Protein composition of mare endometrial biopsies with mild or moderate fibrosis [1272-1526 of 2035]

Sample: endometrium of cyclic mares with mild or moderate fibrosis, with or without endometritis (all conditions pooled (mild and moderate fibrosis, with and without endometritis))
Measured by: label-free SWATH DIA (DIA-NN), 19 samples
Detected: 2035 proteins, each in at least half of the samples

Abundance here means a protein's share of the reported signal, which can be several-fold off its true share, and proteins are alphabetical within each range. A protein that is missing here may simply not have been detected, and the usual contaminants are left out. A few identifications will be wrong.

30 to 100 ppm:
{"symbol": "A0A3Q2GTT0", "name": "Ig-like domain-containing protein"}
{"symbol": "A0A3Q2HJE2", "name": "Ig-like domain-containing protein"}
{"symbol": "A0A3Q2HKS9", "name": "Ig-like domain-containing protein"}
{"symbol": "ABCA8", "name": ""}
{"symbol": "ACBD3", "name": "Golgi resident protein GCP60"}
{"symbol": "ACOT13", "name": "Acyl-coenzyme A thioesterase 13"}
{"symbol": "ACSF2", "name": "Medium-chain acyl-CoA ligase ACSF2, mitochondrial"}
{"symbol": "ACSL5", "name": "Long-chain-fatty-acid--CoA ligase"}
{"symbol": "ACTL6A", "name": "Actin-like protein 6A"}
{"symbol": "AEBP1", "name": "Adipocyte enhancer-binding protein 1"}
{"symbol": "AFDN", "name": "Afadin"}
{"symbol": "AIFM1", "name": "Apoptosis-inducing factor 1, mitochondrial"}
{"symbol": "AIP", "name": "AH receptor-interacting protein"}
{"symbol": "ALDOC", "name": "Fructose-bisphosphate aldolase"}
{"symbol": "AP1M1", "name": "AP-1 complex subunit mu-1"}
{"symbol": "AP1S2", "name": "AP complex subunit sigma"}
{"symbol": "AP2A1", "name": "AP-2 complex subunit alpha"}
{"symbol": "APEH", "name": "Acylamino-acid-releasing enzyme"}
{"symbol": "APOE", "name": "Apolipoprotein E"}
{"symbol": "ARFGAP3", "name": "ADP-ribosylation factor GTPase-activating protein 3"}
{"symbol": "ARL1", "name": "ADP-ribosylation factor-like protein 1"}
{"symbol": "ARPC1B", "name": "Actin-related protein 2/3 complex subunit"}
{"symbol": "ATG3", "name": "Ubiquitin-like-conjugating enzyme ATG3"}
{"symbol": "AUH", "name": "AU RNA binding methylglutaconyl-CoA hydratase"}
{"symbol": "BCAM", "name": "Basal cell adhesion molecule"}
{"symbol": "BCLAF1", "name": "BCL2 associated transcription factor 1"}
{"symbol": "BLVRA", "name": "Biliverdin reductase A"}
{"symbol": "C11orf58", "name": "Small acidic protein"}
{"symbol": "C11orf68", "name": "Chromosome 11 open reading frame 68"}
{"symbol": "C4BPA", "name": "Complement component 4 binding protein alpha"}
{"symbol": "C5", "name": "Complement C5"}
{"symbol": "C7", "name": "Complement component C7"}
{"symbol": "CAB39", "name": "Calcium binding protein 39"}
{"symbol": "CACNA2D1", "name": "Calcium voltage-gated channel auxiliary subunit alpha2delta 1"}
{"symbol": "CAPN2", "name": "Calpain-2 catalytic subunit"}
{"symbol": "CAPRIN1", "name": "Cell cycle associated protein 1"}
{"symbol": "CAV1", "name": "Caveolin-1"}
{"symbol": "CAVIN2", "name": "Caveolae associated protein 2"}
{"symbol": "CBX5", "name": "Chromobox 5"}
{"symbol": "CCS", "name": "Copper chaperone for superoxide dismutase"}
{"symbol": "CES2", "name": "Carboxylic ester hydrolase"}
{"symbol": "CFDP1", "name": "Craniofacial development protein 1"}
{"symbol": "CHMP1B", "name": "Charged multivesicular body protein 1B"}
{"symbol": "CISD1", "name": "CDGSH iron sulfur domain 1"}
{"symbol": "CLEC3B", "name": "C-type lectin domain family 3 member B"}
{"symbol": "CMAS", "name": "N-acylneuraminate cytidylyltransferase"}
{"symbol": "COASY", "name": "Bifunctional coenzyme A synthase"}
{"symbol": "COPS4", "name": "COP9 signalosome complex subunit 4"}
{"symbol": "COPS6", "name": "COP9 signalosome complex subunit 6"}
{"symbol": "COPS8", "name": "COP9 signalosome subunit 8"}
{"symbol": "CORO1C", "name": "Coronin"}
{"symbol": "COX5B", "name": ""}
{"symbol": "CPB2", "name": "Carboxypeptidase B2"}
{"symbol": "CPSF7", "name": "Cleavage and polyadenylation specificity factor subunit 7"}
{"symbol": "CRAT", "name": "Carnitine O-acetyltransferase"}
{"symbol": "CRIP2", "name": "Cysteine-rich protein 2"}
{"symbol": "CRP", "name": "Pentraxin family member"}
{"symbol": "CSAD", "name": "Cysteine sulfinic acid decarboxylase"}
{"symbol": "CTSL", "name": "Cathepsin L"}
{"symbol": "CYFIP1", "name": "Cytoplasmic FMR1-interacting protein"}
{"symbol": "CYRIB", "name": "CYFIP related Rac1 interactor B"}
{"symbol": "DBNL", "name": "Drebrin-like protein"}
{"symbol": "DBT", "name": "Dihydrolipoamide acetyltransferase component of pyruvate dehydrogenase complex"}
{"symbol": "DCLK1", "name": "Serine/threonine-protein kinase DCLK1"}
{"symbol": "DCTN3", "name": "Dynactin subunit 3"}
{"symbol": "DDI2", "name": "DNA damage inducible 1 homolog 2"}
{"symbol": "DDRGK1", "name": "DDRGK domain-containing protein 1"}
{"symbol": "DDX19A", "name": "RNA helicase"}
{"symbol": "DHX9", "name": "ATP-dependent RNA helicase A"}
{"symbol": "DIABLO", "name": "Diablo IAP-binding mitochondrial protein"}
{"symbol": "DIPK2A", "name": "Divergent protein kinase domain 2A"}
{"symbol": "DNM1L", "name": "Dynamin-1-like protein"}
{"symbol": "DNPH1", "name": "2'-deoxynucleoside 5'-phosphate N-hydrolase 1"}
{"symbol": "DRG1", "name": "Developmentally-regulated GTP-binding protein 1"}
{"symbol": "ECHDC1", "name": "Ethylmalonyl-CoA decarboxylase"}
{"symbol": "ECHDC2", "name": "Enoyl-CoA hydratase domain containing 2"}
{"symbol": "ECHDC3", "name": "Enoyl-CoA hydratase domain-containing protein 3, mitochondrial"}
{"symbol": "ECI2", "name": "Enoyl-CoA delta isomerase 2"}
{"symbol": "EIF3B", "name": "Eukaryotic translation initiation factor 3 subunit B"}
{"symbol": "EIF3E", "name": "Eukaryotic translation initiation factor 3 subunit E"}
{"symbol": "EIF4E", "name": "Eukaryotic translation initiation factor 4E"}
{"symbol": "EIF4G2", "name": "Eukaryotic translation initiation factor 4 gamma 2"}
{"symbol": "ELMO1", "name": ""}
{"symbol": "ELOB", "name": "Elongin-B"}
{"symbol": "ELOC", "name": "Elongin-C"}
{"symbol": "ENO2", "name": "phosphopyruvate hydratase"}
{"symbol": "ENSA", "name": "Alpha-endosulfine"}
{"symbol": "EPM2AIP1", "name": "EPM2A interacting protein 1"}
{"symbol": "ERAP2", "name": "Aminopeptidase"}
{"symbol": "ERGIC1", "name": "Endoplasmic reticulum-Golgi intermediate compartment protein"}
{"symbol": "EXOC4", "name": "Exocyst complex component Sec8"}
{"symbol": "EXPH5", "name": "Exophilin 5"}
{"symbol": "F5", "name": "Coagulation factor V"}
{"symbol": "FAH", "name": "Fumarylacetoacetase"}
{"symbol": "FAM98B", "name": "Family with sequence similarity 98 member B"}
{"symbol": "FARSA", "name": "Phenylalanine--tRNA ligase alpha subunit"}
{"symbol": "FMO3", "name": "Dimethylaniline monooxygenase [N-oxide-forming] 3"}
{"symbol": "FOLH1", "name": "glutamate carboxypeptidase II"}
{"symbol": "GART", "name": "Trifunctional purine biosynthetic protein adenosine-3"}
{"symbol": "GCDH", "name": "Glutaryl-CoA dehydrogenase, mitochondrial"}
{"symbol": "GGA1", "name": "Golgi associated, gamma adaptin ear containing, ARF binding protein 1"}
{"symbol": "GGPS1", "name": "Geranylgeranyl pyrophosphate synthase"}
{"symbol": "GMDS", "name": "GDP-mannose 4,6 dehydratase"}
{"symbol": "GMPPA", "name": "Mannose-1-phosphate guanylyltransferase regulatory subunit alpha"}
{"symbol": "GNA13", "name": "G protein subunit alpha 13"}
{"symbol": "GNG10", "name": "Guanine nucleotide-binding protein subunit gamma"}
{"symbol": "GNPDA2", "name": "Glucosamine-6-phosphate isomerase"}
{"symbol": "GPX3", "name": "Glutathione peroxidase"}
{"symbol": "GTF2I", "name": "General transcription factor II-I"}
{"symbol": "GUCY1A1", "name": "Guanylate cyclase soluble subunit alpha-1"}
{"symbol": "GUSB", "name": "Beta-glucuronidase"}
{"symbol": "GZMK", "name": "Granzyme K"}
{"symbol": "H6PD", "name": "GDH/6PGL endoplasmic bifunctional protein"}
{"symbol": "HIBADH", "name": "3-hydroxyisobutyrate dehydrogenase"}
{"symbol": "HINT2", "name": "Histidine triad nucleotide binding protein 2"}
{"symbol": "HNRNPUL1", "name": "Heteroous nuclear ribonucleoprotein U like 1"}
{"symbol": "HSDL2", "name": "Hydroxysteroid dehydrogenase-like protein 2"}
{"symbol": "HSPA12A", "name": "Heat shock 70 kDa protein 12A"}
{"symbol": "HSPA12B", "name": "Heat shock protein family A (Hsp70) member 12B"}
{"symbol": "HSPG2", "name": "Basement membrane-specific heparan sulfate proteoglycan core protein"}
{"symbol": "IAH1", "name": "Isoamyl acetate-hydrolyzing esterase 1 homolog"}
{"symbol": "IARS1", "name": "Isoleucine--tRNA ligase, cytoplasmic"}
{"symbol": "IL1RAP", "name": "Interleukin-1 receptor accessory protein"}
{"symbol": "IMPDH2", "name": "Inosine-5'-monophosphate dehydrogenase"}
{"symbol": "IST1", "name": "IST1 homolog"}
{"symbol": "ITGB2", "name": "Integrin beta"}
{"symbol": "ITGB5", "name": "Integrin beta"}
{"symbol": "KIF5B", "name": "Kinesin-like protein"}
{"symbol": "KRT7", "name": "Keratin, type II cytoskeletal 7"}
{"symbol": "LAMC1", "name": "Laminin subunit gamma-1"}
{"symbol": "LARS1", "name": "Leucine--tRNA ligase, cytoplasmic"}
{"symbol": "LMOD1", "name": "Leiomodin-1"}
{"symbol": "LOC100033969", "name": "Peptidase S1 domain-containing protein"}
{"symbol": "LOC100054601", "name": "Xanthine dehydrogenase/oxidase"}
{"symbol": "LRBA", "name": "Lipopolysaccharide-responsive and beige-like anchor protein"}
{"symbol": "LRP1", "name": "Prolow-density lipoprotein receptor-related protein 1"}
{"symbol": "LSM4", "name": "U6 snRNA-associated Sm-like protein LSm4"}
{"symbol": "LSM7", "name": ""}
{"symbol": "LYZ", "name": "lysozyme"}
{"symbol": "MAPK3", "name": "Mitogen-activated protein kinase"}
{"symbol": "MECR", "name": "Enoyl-[acyl-carrier-protein] reductase, mitochondrial"}
{"symbol": "MLEC", "name": "Malectin"}
{"symbol": "MME", "name": "Neprilysin"}
{"symbol": "MMP2", "name": "72 kDa type IV collagenase"}
{"symbol": "MRPS16", "name": ""}
{"symbol": "NAPG", "name": "Gamma-soluble NSF attachment protein"}
{"symbol": "NCALD", "name": "Neurocalcin-delta"}
{"symbol": "NDRG1", "name": "N-myc downstream regulated 1"}
{"symbol": "NDUFS1", "name": "NADH-ubiquinone oxidoreductase 75 kDa subunit, mitochondrial"}
{"symbol": "NMT1", "name": "Glycylpeptide N-tetradecanoyltransferase"}
{"symbol": "NOLC1", "name": "Nucleolar and coiled-body phosphoprotein 1"}
{"symbol": "NUP62", "name": "Nuclear pore glycoprotein p62"}
{"symbol": "OGA", "name": "Protein O-GlcNAcase"}
{"symbol": "OSGEP", "name": "N(6)-L-threonylcarbamoyladenine synthase"}
{"symbol": "PABPC4", "name": "Polyadenylate-binding protein"}
{"symbol": "PALLD", "name": "Palladin"}
{"symbol": "PAPSS1", "name": "3'-phosphoadenosine 5'-phosphosulfate synthase 1"}
{"symbol": "PCNA", "name": "DNA sliding clamp PCNA"}
{"symbol": "PCOLCE", "name": "Procollagen C-endopeptidase enhancer"}
{"symbol": "PDCD10", "name": "Programmed cell death 10"}
{"symbol": "PDHX", "name": "Dihydrolipoamide acetyltransferase component of pyruvate dehydrogenase complex"}
{"symbol": "PEF1", "name": "Peflin"}
{"symbol": "PFDN1", "name": "Prefoldin subunit 1"}
{"symbol": "PFKM", "name": "ATP-dependent 6-phosphofructokinase, muscle type"}
{"symbol": "PFKP", "name": "ATP-dependent 6-phosphofructokinase"}
{"symbol": "PGM5", "name": "Phosphoglucomutase 5"}
{"symbol": "PIP4K2A", "name": "Phosphatidylinositol 5-phosphate 4-kinase type-2 alpha"}
{"symbol": "PITPNB", "name": "Phosphatidylinositol transfer protein beta isoform"}
{"symbol": "PLS1", "name": "Plastin 1"}
{"symbol": "PMPCA", "name": "Mitochondrial-processing peptidase subunit alpha"}
{"symbol": "PNPO", "name": "Pyridoxine-5'-phosphate oxidase"}
{"symbol": "POGLUT1", "name": "Protein O-glucosyltransferase 1"}
{"symbol": "PON1", "name": "Paraoxonase"}
{"symbol": "PPAT", "name": "Amidophosphoribosyltransferase"}
{"symbol": "PPM1A", "name": "Protein phosphatase 1A"}
{"symbol": "PPME1", "name": "Protein phosphatase methylesterase 1"}
{"symbol": "PPP2R2A", "name": "Serine/threonine-protein phosphatase 2A 55 kDa regulatory subunit B"}
{"symbol": "PREP", "name": "Prolyl endopeptidase"}
{"symbol": "PRMT5", "name": "Protein arginine N-methyltransferase 5"}
{"symbol": "PRPF18", "name": "Pre-mRNA-splicing factor 18"}
{"symbol": "PRPF31", "name": "U4/U6 small nuclear ribonucleoprotein Prp31"}
{"symbol": "PRPF6", "name": "Pre-mRNA-processing factor 6"}
{"symbol": "PRRC1", "name": "Protein PRRC1"}
{"symbol": "PSMA6", "name": "Proteasome subunit alpha type"}
{"symbol": "PSMB2", "name": "Proteasome subunit beta"}
{"symbol": "PSMB3", "name": "Proteasome subunit beta"}
{"symbol": "PSMD4", "name": "26S proteasome non-ATPase regulatory subunit 4"}
{"symbol": "PSMD9", "name": "26S proteasome non-ATPase regulatory subunit 9"}
{"symbol": "PTGR2", "name": "Prostaglandin reductase 2"}
{"symbol": "PTPN6", "name": "protein-tyrosine-phosphatase"}
{"symbol": "RAB1B", "name": ""}
{"symbol": "RAB21", "name": "Ras-related protein Rab-21"}
{"symbol": "RAD23A", "name": "UV excision repair protein RAD23"}
{"symbol": "RAD50", "name": "RAD50 double strand break repair protein"}
{"symbol": "RANBP3", "name": "Ran-binding protein 3"}
{"symbol": "RBM12", "name": "RNA-binding protein 12"}
{"symbol": "RBM42", "name": "RNA binding motif protein 42"}
{"symbol": "REEP5", "name": "Receptor expression-enhancing protein"}
{"symbol": "RNASET2", "name": "Ribonuclease T2"}
{"symbol": "RNPEP", "name": "Aminopeptidase B"}
{"symbol": "RO60", "name": "RNA-binding protein RO60"}
{"symbol": "RPA1", "name": "Replication protein A subunit"}
{"symbol": "RPN2", "name": "Dolichyl-diphosphooligosaccharide--protein glycosyltransferase subunit 2"}
{"symbol": "S100A12", "name": "Protein S100"}
{"symbol": "S100A9", "name": "Protein S100-A9"}
{"symbol": "SEC23B", "name": "Protein transport protein SEC23"}
{"symbol": "SERPINA6", "name": "Corticosteroid-binding globulin"}
{"symbol": "SF3A2", "name": "Splicing factor 3a subunit 2"}
{"symbol": "SGTA", "name": "Small glutamine-rich tetratricopeptide repeat-containing protein alpha"}
{"symbol": "SH3KBP1", "name": "SH3 domain-containing kinase-binding protein 1"}
{"symbol": "SHMT1", "name": "Serine hydroxymethyltransferase"}
{"symbol": "SHPK", "name": "Sedoheptulokinase"}
{"symbol": "SMARCA4", "name": "SWI/SNF related, matrix associated, actin dependent regulator of chromatin, subfamily a, member 4"}
{"symbol": "SMC3", "name": "Structural maintenance of chromosomes protein"}
{"symbol": "SMOC2", "name": "SPARC related modular calcium binding 2"}
{"symbol": "SMU1", "name": "WD40 repeat-containing protein SMU1"}
{"symbol": "SNRPB2", "name": "U1 small nuclear ribonucleoprotein A"}
{"symbol": "SNX1", "name": "Sorting nexin-1"}
{"symbol": "SPON1", "name": "Spondin-1"}
{"symbol": "SRC", "name": "Tyrosine-protein kinase"}
{"symbol": "SRP68", "name": "Signal recognition particle subunit SRP68"}
{"symbol": "SRRM1", "name": "Serine/arginine repetitive matrix protein 1"}
{"symbol": "SRRM2", "name": "Serine/arginine repetitive matrix 2"}
{"symbol": "SRSF10", "name": "Serine/arginine-rich splicing factor 10"}
{"symbol": "SUCLA2", "name": "Succinate--CoA ligase [ADP-forming] subunit beta, mitochondrial"}
{"symbol": "SUPT16H", "name": "FACT complex subunit"}
{"symbol": "TBCB", "name": "Tubulin folding cofactor B"}
{"symbol": "TFG", "name": "Trafficking from ER to golgi regulator"}
{"symbol": "TGM2", "name": "Protein-glutamine gamma-glutamyltransferase 2"}
{"symbol": "THOC1", "name": "THO complex subunit 1"}
{"symbol": "THOP1", "name": "Thimet oligopeptidase"}
{"symbol": "THUMPD1", "name": "THUMP domain-containing protein 1"}
{"symbol": "TIAL1", "name": "Nucleolysin TIAR"}
{"symbol": "TJP2", "name": "Tight junction protein 2"}
{"symbol": "TK2", "name": "Thymidine kinase 2"}
{"symbol": "TMA7", "name": "Translation machinery associated 7 homolog"}
{"symbol": "TMED5", "name": "Transmembrane p24 trafficking protein 5"}
{"symbol": "TMT1A", "name": "Thiol methyltransferase 1A"}
{"symbol": "TOM1", "name": "Target of myb1 membrane trafficking protein"}
{"symbol": "TOMM70", "name": "Mitochondrial import receptor subunit TOM70"}
{"symbol": "TOR1AIP1", "name": "Torsin-1A-interacting protein 1"}
{"symbol": "TUBG1", "name": "Tubulin gamma chain"}
{"symbol": "TWF1", "name": "Twinfilin-1"}
{"symbol": "UBAP2L", "name": "Ubiquitin associated protein 2 like"}
{"symbol": "UBQLN1", "name": "Ubiquilin 1"}
{"symbol": "UCHL3", "name": ""}
{"symbol": "UFL1", "name": "E3 UFM1-protein ligase 1"}
{"symbol": "USP7", "name": "Ubiquitin carboxyl-terminal hydrolase 7"}
{"symbol": "WASL", "name": "Actin nucleation-promoting factor WASL"}
{"symbol": "WDR77", "name": "Methylosome protein WDR77"}
{"symbol": "XRCC6", "name": "X-ray repair cross-complementing protein 6"}
{"symbol": "YARS1", "name": "Tyrosine--tRNA ligase"}
{"symbol": "YBX1", "name": "Y-box binding protein 1"}
{"symbol": "YKT6", "name": "Synaptobrevin homolog YKT6"}
{"symbol": "ZNF469", "name": "Zinc finger protein 469"}